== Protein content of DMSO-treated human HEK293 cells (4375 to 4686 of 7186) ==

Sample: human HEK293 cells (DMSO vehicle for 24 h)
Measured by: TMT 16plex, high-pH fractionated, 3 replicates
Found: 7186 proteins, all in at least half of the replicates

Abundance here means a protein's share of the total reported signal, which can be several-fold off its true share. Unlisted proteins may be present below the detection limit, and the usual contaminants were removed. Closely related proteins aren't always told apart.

{"rank": 4375, "gene": "NOP9", "amount (ppm)": 43}
{"rank": 4376, "gene": "KIFAP3", "amount (ppm)": 43}
{"rank": 4377, "gene": "ACOT8", "amount (ppm)": 43}
{"rank": 4378, "gene": "NKTR", "amount (ppm)": 43}
{"rank": 4379, "gene": "CELF2", "amount (ppm)": 43}
{"rank": 4380, "gene": "BUD23", "amount (ppm)": 43}
{"rank": 4381, "gene": "NIT1", "amount (ppm)": 43}
{"rank": 4382, "gene": "CRELD1", "amount (ppm)": 43}
{"rank": 4383, "gene": "GNB1L", "amount (ppm)": 43}
{"rank": 4384, "gene": "DDA1", "amount (ppm)": 43}
{"rank": 4385, "gene": "PIKFYVE", "amount (ppm)": 43}
{"rank": 4386, "gene": "CRABP2", "amount (ppm)": 43}
{"rank": 4387, "gene": "TMEM181", "amount (ppm)": 43}
{"rank": 4388, "gene": "WDR47", "amount (ppm)": 43}
{"rank": 4389, "gene": "DLG5", "amount (ppm)": 43}
{"rank": 4390, "gene": "ASAP2", "amount (ppm)": 43}
{"rank": 4391, "gene": "MMP15", "amount (ppm)": 43}
{"rank": 4392, "gene": "TCF4", "amount (ppm)": 43}
{"rank": 4393, "gene": "DPCD", "amount (ppm)": 43}
{"rank": 4394, "gene": "LGALSL", "amount (ppm)": 43}
{"rank": 4395, "gene": "NDRG1", "amount (ppm)": 43}
{"rank": 4396, "gene": "GRK6", "amount (ppm)": 43}
{"rank": 4397, "gene": "SPG7", "amount (ppm)": 43}
{"rank": 4398, "gene": "MARS2", "amount (ppm)": 43}
{"rank": 4399, "gene": "NDUFS7", "amount (ppm)": 43}
{"rank": 4400, "gene": "COL4A2", "amount (ppm)": 43}
{"rank": 4401, "gene": "AUH", "amount (ppm)": 43}
{"rank": 4402, "gene": "NEMP1", "amount (ppm)": 43}
{"rank": 4403, "gene": "PTPMT1", "amount (ppm)": 43}
{"rank": 4404, "gene": "SCD5", "amount (ppm)": 43}
{"rank": 4405, "gene": "FHL3", "amount (ppm)": 43}
{"rank": 4406, "gene": "POLR3F", "amount (ppm)": 43}
{"rank": 4407, "gene": "SHC1", "amount (ppm)": 43}
{"rank": 4408, "gene": "ARHGAP29", "amount (ppm)": 43}
{"rank": 4409, "gene": "RWDD1", "amount (ppm)": 43}
{"rank": 4410, "gene": "CUTC", "amount (ppm)": 43}
{"rank": 4411, "gene": "WDR54", "amount (ppm)": 42}
{"rank": 4412, "gene": "APLP2", "amount (ppm)": 42}
{"rank": 4413, "gene": "RIOX2", "amount (ppm)": 42}
{"rank": 4414, "gene": "DCAF6", "amount (ppm)": 42}
{"rank": 4415, "gene": "RGPD5", "amount (ppm)": 42}
{"rank": 4416, "gene": "COPS7B", "amount (ppm)": 42}
{"rank": 4417, "gene": "RIPOR1", "amount (ppm)": 42}
{"rank": 4418, "gene": "ATRN", "amount (ppm)": 42}
{"rank": 4419, "gene": "MEIOC", "amount (ppm)": 42}
{"rank": 4420, "gene": "HSD17B11", "amount (ppm)": 42}
{"rank": 4421, "gene": "CHD2", "amount (ppm)": 42}
{"rank": 4422, "gene": "CASP6", "amount (ppm)": 42}
{"rank": 4423, "gene": "VPS39", "amount (ppm)": 42}
{"rank": 4424, "gene": "TAF9B", "amount (ppm)": 42}
{"rank": 4425, "gene": "DAPK3", "amount (ppm)": 42}
{"rank": 4426, "gene": "DHPS", "amount (ppm)": 42}
{"rank": 4427, "gene": "MLST8", "amount (ppm)": 42}
{"rank": 4428, "gene": "AIFM2", "amount (ppm)": 42}
{"rank": 4429, "gene": "PNPLA6", "amount (ppm)": 42}
{"rank": 4430, "gene": "LRRC8C", "amount (ppm)": 42}
{"rank": 4431, "gene": "KCTD5", "amount (ppm)": 42}
{"rank": 4432, "gene": "C7orf25", "amount (ppm)": 42}
{"rank": 4433, "gene": "MTX3", "amount (ppm)": 42}
{"rank": 4434, "gene": "TMEM126A", "amount (ppm)": 42}
{"rank": 4435, "gene": "SNTB1", "amount (ppm)": 42}
{"rank": 4436, "gene": "ITPR1", "amount (ppm)": 42}
{"rank": 4437, "gene": "ASMTL", "amount (ppm)": 42}
{"rank": 4438, "gene": "STRN4", "amount (ppm)": 42}
{"rank": 4439, "gene": "TYW3", "amount (ppm)": 42}
{"rank": 4440, "gene": "PALM", "amount (ppm)": 42}
{"rank": 4441, "gene": "UBE2D2/UBE2D3", "amount (ppm)": 42}
{"rank": 4442, "gene": "ASS1", "amount (ppm)": 42}
{"rank": 4443, "gene": "PIK3R2", "amount (ppm)": 42}
{"rank": 4444, "gene": "METTL5", "amount (ppm)": 42}
{"rank": 4445, "gene": "UBE2T", "amount (ppm)": 42}
{"rank": 4446, "gene": "PLA2G15", "amount (ppm)": 42}
{"rank": 4447, "gene": "RNASEH2C", "amount (ppm)": 42}
{"rank": 4448, "gene": "MAP9", "amount (ppm)": 42}
{"rank": 4449, "gene": "RASAL2", "amount (ppm)": 42}
{"rank": 4450, "gene": "RAB22A", "amount (ppm)": 42}
{"rank": 4451, "gene": "FBN2", "amount (ppm)": 42}
{"rank": 4452, "gene": "HOOK2", "amount (ppm)": 42}
{"rank": 4453, "gene": "CC2D1B", "amount (ppm)": 42}
{"rank": 4454, "gene": "CNOT8", "amount (ppm)": 42}
{"rank": 4455, "gene": "DGUOK", "amount (ppm)": 42}
{"rank": 4456, "gene": "CAMK1D", "amount (ppm)": 42}
{"rank": 4457, "gene": "MRPL30", "amount (ppm)": 42}
{"rank": 4458, "gene": "PHACTR4", "amount (ppm)": 42}
{"rank": 4459, "gene": "STK3", "amount (ppm)": 42}
{"rank": 4460, "gene": "TBPL1", "amount (ppm)": 42}
{"rank": 4461, "gene": "ZFAND6", "amount (ppm)": 42}
{"rank": 4462, "gene": "CENPH", "amount (ppm)": 42}
{"rank": 4463, "gene": "BLOC1S1", "amount (ppm)": 42}
{"rank": 4464, "gene": "TTC39A", "amount (ppm)": 42}
{"rank": 4465, "gene": "ARMC10", "amount (ppm)": 41}
{"rank": 4466, "gene": "RHOT1", "amount (ppm)": 41}
{"rank": 4467, "gene": "HSPA6", "amount (ppm)": 41}
{"rank": 4468, "gene": "ZNF609", "amount (ppm)": 41}
{"rank": 4469, "gene": "SUDS3", "amount (ppm)": 41}
{"rank": 4470, "gene": "NDUFA3", "amount (ppm)": 41}
{"rank": 4471, "gene": "PODXL", "amount (ppm)": 41}
{"rank": 4472, "gene": "GTF2H2C/GTF2H2", "amount (ppm)": 41}
{"rank": 4473, "gene": "ATP2B4", "amount (ppm)": 41}
{"rank": 4474, "gene": "NAGLU", "amount (ppm)": 41}
{"rank": 4475, "gene": "OSBPL2", "amount (ppm)": 41}
{"rank": 4476, "gene": "PEX6", "amount (ppm)": 41}
{"rank": 4477, "gene": "ABL2", "amount (ppm)": 41}
{"rank": 4478, "gene": "SRR", "amount (ppm)": 41}
{"rank": 4479, "gene": "NUDT9", "amount (ppm)": 41}
{"rank": 4480, "gene": "ITPKC", "amount (ppm)": 41}
{"rank": 4481, "gene": "SLC25A22", "amount (ppm)": 41}
{"rank": 4482, "gene": "SCD", "amount (ppm)": 41}
{"rank": 4483, "gene": "XPC", "amount (ppm)": 41}
{"rank": 4484, "gene": "RABEPK", "amount (ppm)": 41}
{"rank": 4485, "gene": "GGA3", "amount (ppm)": 41}
{"rank": 4486, "gene": "DBR1", "amount (ppm)": 41}
{"rank": 4487, "gene": "SDR39U1", "amount (ppm)": 41}
{"rank": 4488, "gene": "ATG13", "amount (ppm)": 41}
{"rank": 4489, "gene": "MRPS25", "amount (ppm)": 41}
{"rank": 4490, "gene": "DHX33", "amount (ppm)": 41}
{"rank": 4491, "gene": "CPT1A", "amount (ppm)": 41}
{"rank": 4492, "gene": "RNF14", "amount (ppm)": 41}
{"rank": 4493, "gene": "XXYLT1", "amount (ppm)": 41}
{"rank": 4494, "gene": "RAB13", "amount (ppm)": 41}
{"rank": 4495, "gene": "PNISR", "amount (ppm)": 41}
{"rank": 4496, "gene": "MTA3", "amount (ppm)": 41}
{"rank": 4497, "gene": "ATP5MK", "amount (ppm)": 41}
{"rank": 4498, "gene": "MED8", "amount (ppm)": 41}
{"rank": 4499, "gene": "MAX", "amount (ppm)": 41}
{"rank": 4500, "gene": "RALGPS2", "amount (ppm)": 41}
{"rank": 4501, "gene": "TIMM21", "amount (ppm)": 41}
{"rank": 4502, "gene": "FNDC3B", "amount (ppm)": 41}
{"rank": 4503, "gene": "MRPS16", "amount (ppm)": 41}
{"rank": 4504, "gene": "REEP3", "amount (ppm)": 41}
{"rank": 4505, "gene": "SSR3", "amount (ppm)": 41}
{"rank": 4506, "gene": "NR2C2", "amount (ppm)": 41}
{"rank": 4507, "gene": "GTF2H4", "amount (ppm)": 41}
{"rank": 4508, "gene": "SUPT4H1", "amount (ppm)": 41}
{"rank": 4509, "gene": "PIGG", "amount (ppm)": 41}
{"rank": 4510, "gene": "COQ7", "amount (ppm)": 41}
{"rank": 4511, "gene": "CTSL", "amount (ppm)": 41}
{"rank": 4512, "gene": "PAXIP1", "amount (ppm)": 41}
{"rank": 4513, "gene": "MTM1", "amount (ppm)": 41}
{"rank": 4514, "gene": "VIPAS39", "amount (ppm)": 40}
{"rank": 4515, "gene": "IQSEC1", "amount (ppm)": 40}
{"rank": 4516, "gene": "DGKE", "amount (ppm)": 40}
{"rank": 4517, "gene": "APOO", "amount (ppm)": 40}
{"rank": 4518, "gene": "BAG1", "amount (ppm)": 40}
{"rank": 4519, "gene": "HMOX1", "amount (ppm)": 40}
{"rank": 4520, "gene": "COBLL1", "amount (ppm)": 40}
{"rank": 4521, "gene": "ARFRP1", "amount (ppm)": 40}
{"rank": 4522, "gene": "POGLUT1", "amount (ppm)": 40}
{"rank": 4523, "gene": "PLPP6", "amount (ppm)": 40}
{"rank": 4524, "gene": "PDCD2", "amount (ppm)": 40}
{"rank": 4525, "gene": "IFT88", "amount (ppm)": 40}
{"rank": 4526, "gene": "FBXL18", "amount (ppm)": 40}
{"rank": 4527, "gene": "CCNA2", "amount (ppm)": 40}
{"rank": 4528, "gene": "TMSB4X", "amount (ppm)": 40}
{"rank": 4529, "gene": "CPSF4", "amount (ppm)": 40}
{"rank": 4530, "gene": "P3H2", "amount (ppm)": 40}
{"rank": 4531, "gene": "ACADS", "amount (ppm)": 40}
{"rank": 4532, "gene": "CXorf38", "amount (ppm)": 40}
{"rank": 4533, "gene": "PEX11B", "amount (ppm)": 40}
{"rank": 4534, "gene": "NGLY1", "amount (ppm)": 40}
{"rank": 4535, "gene": "HEATR5A", "amount (ppm)": 40}
{"rank": 4536, "gene": "TAP1", "amount (ppm)": 40}
{"rank": 4537, "gene": "IPO13", "amount (ppm)": 40}
{"rank": 4538, "gene": "ETHE1", "amount (ppm)": 40}
{"rank": 4539, "gene": "ZNG1B/ZNG1C/ZNG1E/…", "amount (ppm)": 40}
{"rank": 4540, "gene": "NFIA", "amount (ppm)": 40}
{"rank": 4541, "gene": "MGST3", "amount (ppm)": 40}
{"rank": 4542, "gene": "HPS6", "amount (ppm)": 40}
{"rank": 4543, "gene": "PRORP", "amount (ppm)": 40}
{"rank": 4544, "gene": "PHLPP1", "amount (ppm)": 40}
{"rank": 4545, "gene": "ISCA1", "amount (ppm)": 40}
{"rank": 4546, "gene": "TUFT1", "amount (ppm)": 40}
{"rank": 4547, "gene": "FAM83B", "amount (ppm)": 40}
{"rank": 4548, "gene": "POFUT2", "amount (ppm)": 40}
{"rank": 4549, "gene": "IMP3", "amount (ppm)": 40}
{"rank": 4550, "gene": "SLC35B2", "amount (ppm)": 40}
{"rank": 4551, "gene": "ADO", "amount (ppm)": 40}
{"rank": 4552, "gene": "KDM6A", "amount (ppm)": 40}
{"rank": 4553, "gene": "FBXO38", "amount (ppm)": 40}
{"rank": 4554, "gene": "ETNK1", "amount (ppm)": 40}
{"rank": 4555, "gene": "MRPS28", "amount (ppm)": 40}
{"rank": 4556, "gene": "MFSD10", "amount (ppm)": 40}
{"rank": 4557, "gene": "SIN3B", "amount (ppm)": 40}
{"rank": 4558, "gene": "RRAS", "amount (ppm)": 40}
{"rank": 4559, "gene": "EIF2AK3", "amount (ppm)": 40}
{"rank": 4560, "gene": "JCAD", "amount (ppm)": 40}
{"rank": 4561, "gene": "PTER", "amount (ppm)": 40}
{"rank": 4562, "gene": "COMMD10", "amount (ppm)": 40}
{"rank": 4563, "gene": "OAS3", "amount (ppm)": 40}
{"rank": 4564, "gene": "INTS5", "amount (ppm)": 40}
{"rank": 4565, "gene": "PAM", "amount (ppm)": 40}
{"rank": 4566, "gene": "ACP2", "amount (ppm)": 40}
{"rank": 4567, "gene": "ACY1", "amount (ppm)": 40}
{"rank": 4568, "gene": "ANKRD26", "amount (ppm)": 40}
{"rank": 4569, "gene": "DCDC2", "amount (ppm)": 40}
{"rank": 4570, "gene": "RGP1", "amount (ppm)": 40}
{"rank": 4571, "gene": "BUD13", "amount (ppm)": 40}
{"rank": 4572, "gene": "NRCAM", "amount (ppm)": 39}
{"rank": 4573, "gene": "IFT172", "amount (ppm)": 39}
{"rank": 4574, "gene": "UBE3B", "amount (ppm)": 39}
{"rank": 4575, "gene": "DLG3", "amount (ppm)": 39}
{"rank": 4576, "gene": "BCL7A", "amount (ppm)": 39}
{"rank": 4577, "gene": "WDR74", "amount (ppm)": 39}
{"rank": 4578, "gene": "RIOX1", "amount (ppm)": 39}
{"rank": 4579, "gene": "MSI1", "amount (ppm)": 39}
{"rank": 4580, "gene": "MRPL53", "amount (ppm)": 39}
{"rank": 4581, "gene": "METTL2B/METTL2A", "amount (ppm)": 39}
{"rank": 4582, "gene": "WWP2", "amount (ppm)": 39}
{"rank": 4583, "gene": "H2AZ2/H2AZ1", "amount (ppm)": 39}
{"rank": 4584, "gene": "THAP12", "amount (ppm)": 39}
{"rank": 4585, "gene": "TRAM1", "amount (ppm)": 39}
{"rank": 4586, "gene": "TRIM56", "amount (ppm)": 39}
{"rank": 4587, "gene": "PRKACB", "amount (ppm)": 39}
{"rank": 4588, "gene": "SMCR8", "amount (ppm)": 39}
{"rank": 4589, "gene": "YRDC", "amount (ppm)": 39}
{"rank": 4590, "gene": "SPPL2A", "amount (ppm)": 39}
{"rank": 4591, "gene": "CCNL2", "amount (ppm)": 39}
{"rank": 4592, "gene": "C11orf98", "amount (ppm)": 39}
{"rank": 4593, "gene": "MLLT3", "amount (ppm)": 39}
{"rank": 4594, "gene": "PDE3B", "amount (ppm)": 39}
{"rank": 4595, "gene": "TPD52L1", "amount (ppm)": 39}
{"rank": 4596, "gene": "MAP3K5", "amount (ppm)": 39}
{"rank": 4597, "gene": "NDRG2", "amount (ppm)": 39}
{"rank": 4598, "gene": "TOM1L1", "amount (ppm)": 39}
{"rank": 4599, "gene": "MCRIP1", "amount (ppm)": 39}
{"rank": 4600, "gene": "GNPDA2", "amount (ppm)": 39}
{"rank": 4601, "gene": "ZNF771", "amount (ppm)": 39}
{"rank": 4602, "gene": "ZNHIT2", "amount (ppm)": 39}
{"rank": 4603, "gene": "MRPL57", "amount (ppm)": 39}
{"rank": 4604, "gene": "FBLIM1", "amount (ppm)": 39}
{"rank": 4605, "gene": "ILRUN", "amount (ppm)": 39}
{"rank": 4606, "gene": "PTPN14", "amount (ppm)": 38}
{"rank": 4607, "gene": "UBE2G1", "amount (ppm)": 38}
{"rank": 4608, "gene": "MPHOSPH6", "amount (ppm)": 38}
{"rank": 4609, "gene": "MTARC1", "amount (ppm)": 38}
{"rank": 4610, "gene": "GPAA1", "amount (ppm)": 38}
{"rank": 4611, "gene": "SSNA1", "amount (ppm)": 38}
{"rank": 4612, "gene": "TOR3A", "amount (ppm)": 38}
{"rank": 4613, "gene": "UBE2R2", "amount (ppm)": 38}
{"rank": 4614, "gene": "UCK1", "amount (ppm)": 38}
{"rank": 4615, "gene": "CDCA2", "amount (ppm)": 38}
{"rank": 4616, "gene": "LGALS8", "amount (ppm)": 38}
{"rank": 4617, "gene": "BTN2A1", "amount (ppm)": 38}
{"rank": 4618, "gene": "HAUS2", "amount (ppm)": 38}
{"rank": 4619, "gene": "ELL", "amount (ppm)": 38}
{"rank": 4620, "gene": "RAPGEF2", "amount (ppm)": 38}
{"rank": 4621, "gene": "CTH", "amount (ppm)": 38}
{"rank": 4622, "gene": "TUBA8", "amount (ppm)": 38}
{"rank": 4623, "gene": "FAIM", "amount (ppm)": 38}
{"rank": 4624, "gene": "ZFYVE9", "amount (ppm)": 38}
{"rank": 4625, "gene": "HUS1", "amount (ppm)": 38}
{"rank": 4626, "gene": "SLC38A1", "amount (ppm)": 38}
{"rank": 4627, "gene": "RING1", "amount (ppm)": 38}
{"rank": 4628, "gene": "TMOD2", "amount (ppm)": 38}
{"rank": 4629, "gene": "RIC8B", "amount (ppm)": 38}
{"rank": 4630, "gene": "UQCRH/UQCRHL", "amount (ppm)": 38}
{"rank": 4631, "gene": "DCTD", "amount (ppm)": 38}
{"rank": 4632, "gene": "WDR91", "amount (ppm)": 38}
{"rank": 4633, "gene": "SLC38A2", "amount (ppm)": 38}
{"rank": 4634, "gene": "MRPL42", "amount (ppm)": 38}
{"rank": 4635, "gene": "NAV1", "amount (ppm)": 38}
{"rank": 4636, "gene": "TRADD", "amount (ppm)": 38}
{"rank": 4637, "gene": "NUDT12", "amount (ppm)": 38}
{"rank": 4638, "gene": "HDAC3", "amount (ppm)": 38}
{"rank": 4639, "gene": "MED15", "amount (ppm)": 38}
{"rank": 4640, "gene": "PRR3", "amount (ppm)": 38}
{"rank": 4641, "gene": "DOCK5", "amount (ppm)": 38}
{"rank": 4642, "gene": "UBE2V2", "amount (ppm)": 38}
{"rank": 4643, "gene": "SH3BGRL3", "amount (ppm)": 38}
{"rank": 4644, "gene": "FARP2", "amount (ppm)": 38}
{"rank": 4645, "gene": "TRAF7", "amount (ppm)": 38}
{"rank": 4646, "gene": "POLR2I", "amount (ppm)": 38}
{"rank": 4647, "gene": "DCAKD", "amount (ppm)": 38}
{"rank": 4648, "gene": "ADPRS", "amount (ppm)": 38}
{"rank": 4649, "gene": "ALKBH6", "amount (ppm)": 38}
{"rank": 4650, "gene": "EEF2K", "amount (ppm)": 38}
{"rank": 4651, "gene": "JMJD1C", "amount (ppm)": 38}
{"rank": 4652, "gene": "ATF7IP", "amount (ppm)": 38}
{"rank": 4653, "gene": "ELOVL5", "amount (ppm)": 38}
{"rank": 4654, "gene": "GALNS", "amount (ppm)": 38}
{"rank": 4655, "gene": "SIRT5", "amount (ppm)": 38}
{"rank": 4656, "gene": "CCS", "amount (ppm)": 37}
{"rank": 4657, "gene": "DGKZ", "amount (ppm)": 37}
{"rank": 4658, "gene": "ABHD17B", "amount (ppm)": 37}
{"rank": 4659, "gene": "PPOX", "amount (ppm)": 37}
{"rank": 4660, "gene": "NCOA2", "amount (ppm)": 37}
{"rank": 4661, "gene": "KLHL22", "amount (ppm)": 37}
{"rank": 4662, "gene": "TMEM259", "amount (ppm)": 37}
{"rank": 4663, "gene": "GXYLT1", "amount (ppm)": 37}
{"rank": 4664, "gene": "P3H3", "amount (ppm)": 37}
{"rank": 4665, "gene": "SLC39A7", "amount (ppm)": 37}
{"rank": 4666, "gene": "TMEM97", "amount (ppm)": 37}
{"rank": 4667, "gene": "ABCB6", "amount (ppm)": 37}
{"rank": 4668, "gene": "SLC7A1", "amount (ppm)": 37}
{"rank": 4669, "gene": "ALG6", "amount (ppm)": 37}
{"rank": 4670, "gene": "MRPL27", "amount (ppm)": 37}
{"rank": 4671, "gene": "MPG", "amount (ppm)": 37}
{"rank": 4672, "gene": "CAPG", "amount (ppm)": 37}
{"rank": 4673, "gene": "ERG28", "amount (ppm)": 37}
{"rank": 4674, "gene": "TMX4", "amount (ppm)": 37}
{"rank": 4675, "gene": "RIOK3", "amount (ppm)": 37}
{"rank": 4676, "gene": "FOXRED1", "amount (ppm)": 37}
{"rank": 4677, "gene": "FIRRM", "amount (ppm)": 37}
{"rank": 4678, "gene": "FIBP", "amount (ppm)": 37}
{"rank": 4679, "gene": "PHAF1", "amount (ppm)": 37}
{"rank": 4680, "gene": "TCP11L1", "amount (ppm)": 37}
{"rank": 4681, "gene": "AKAP10", "amount (ppm)": 37}
{"rank": 4682, "gene": "IFRD2", "amount (ppm)": 37}
{"rank": 4683, "gene": "GHDC", "amount (ppm)": 37}
{"rank": 4684, "gene": "TRAF6", "amount (ppm)": 37}
{"rank": 4685, "gene": "TSPAN13", "amount (ppm)": 37}
{"rank": 4686, "gene": "SGSH", "amount (ppm)": 37}